## G2e3 (G2/M phase-specific E3 ubiquitin-protein ligase) in Mus musculus

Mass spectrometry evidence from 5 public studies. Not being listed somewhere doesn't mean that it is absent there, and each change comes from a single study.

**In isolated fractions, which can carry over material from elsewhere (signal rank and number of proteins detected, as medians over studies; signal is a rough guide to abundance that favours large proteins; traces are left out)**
- embryonic stem cells, chromatin: rank 1600 of 6100 (2 studies, 960 to 2300)

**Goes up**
- mouse embryonic stem cells (E14TG2a) differentiated towards epiblast-like cells; 24 h of epiblast-like cell induction vs untreated: 1.7-fold (n=4)
- mouse embryonic stem cells (E14TG2a) differentiated towards epiblast-like cells; 48 h of epiblast-like cell induction vs untreated: 1.7-fold (n=4)
- mouse embryonic stem cell-derived gastruloids; 48 h vs 0 h: 2-fold (n=3)

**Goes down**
- mouse EPP2 pancreatic cancer cells with doxycycline-induced Cas9; Elp3 knockout vs control, both with 50 nM rapamycin: 1.9-fold (n=5)
- mouse EPP2 pancreatic cancer cells with doxycycline-induced Cas9; 50 nM rapamycin (40 h) vs DMSO in Elp3 knockout cells: 1.5-fold (n=5)